== Protein BUNDLE SHEATH DEFECTIVE 2, chloroplastic (BSD2), Arabidopsis thaliana ==

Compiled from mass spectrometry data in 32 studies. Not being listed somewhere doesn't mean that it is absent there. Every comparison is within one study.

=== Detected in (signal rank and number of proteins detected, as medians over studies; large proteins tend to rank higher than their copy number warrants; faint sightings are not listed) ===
rosette — no. 780 of 2500 (5 studies, 300 to 950)
leaf — no. 1100 of 2700 (10 studies, middle half 570 to 1400)
whole plant — no. 1800 of 7700 (2 studies, 1400 to 2300)
shoot — no. 1400 of 4100 (2 studies, 790 to 2000)
seedling — no. 1400 of 3800 (11 studies, middle half 1000 to 1900)
seedling (Arabidopsis thaliana with Actinacidiphila cocklensis) — no. 1600 of 2400 (1 study)

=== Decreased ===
pNHP1 line vs wild type, in leaves of 28-day-old Arabidopsis thaliana plants: 1.6× (n=3)
pNHP2 line vs wild type, in leaves of 28-day-old Arabidopsis thaliana plants: 1.5× (n=3)
bpg2 mutant with heterozygous uS10c deletion vs wild type, in 3-day-old Arabidopsis thaliana seedlings: 2.8× (n=3)
var1-1 mutant vs wild type, under cold stress at 12 °C, in whole Arabidopsis thaliana plants: 1.7× (n=3)
proUBQ10::sfGFP-MfnG (OMY-producing) vs wild type, in shoots of 14-day-old Arabidopsis thaliana seedlings grown on MS Gelzan plates: 1.7× (n=3)
nitrogen starvation vs control with nitrogen, in Arabidopsis thaliana Col-0 plants: 2.2× (n=4)
nitrogen starvation vs control with nitrogen, in atg5 knockout, in Arabidopsis thaliana plants: 3.3× (n=4)
nitrogen starvation vs control with nitrogen, in atg7 knockout, in Arabidopsis thaliana plants: 2.8× (n=4)
nitrogen starvation vs control with nitrogen, in atg8 nine-gene mutant, in Arabidopsis thaliana plants: 2.4× (n=4)